## BRCA2 interaction partners in etoposide-treated human MDA-MB-231 breast cancer cells

FLAG-tagged BRCA2 was pulled down with anti-FLAG beads from MDA-MB-231 triple-negative breast cancer cells after etoposide treatment, which creates DNA double-strand breaks. The pull-downs were compared with pull-downs from cells without a tagged bait. BRCA2 loads RAD51 onto single-stranded DNA during homologous recombination, working together with PALB2 and BRCA1.

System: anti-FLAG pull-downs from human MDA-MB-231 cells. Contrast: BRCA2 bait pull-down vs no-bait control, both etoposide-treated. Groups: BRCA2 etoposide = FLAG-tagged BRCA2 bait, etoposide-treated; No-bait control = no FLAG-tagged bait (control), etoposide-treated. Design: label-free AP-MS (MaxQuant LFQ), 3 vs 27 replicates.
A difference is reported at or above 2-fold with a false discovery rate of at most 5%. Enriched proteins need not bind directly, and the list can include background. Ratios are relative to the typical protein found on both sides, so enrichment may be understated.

Of 838 proteins tested, 1 was enriched.

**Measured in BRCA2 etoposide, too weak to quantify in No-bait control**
gene	name	replicates detected
BRCA2	Breast cancer type 2 susceptibility protein	3/3

BRCA2 itself was the one protein to pass the strict enrichment threshold. Known partners such as PALB2 and RAD51 may bind below this threshold.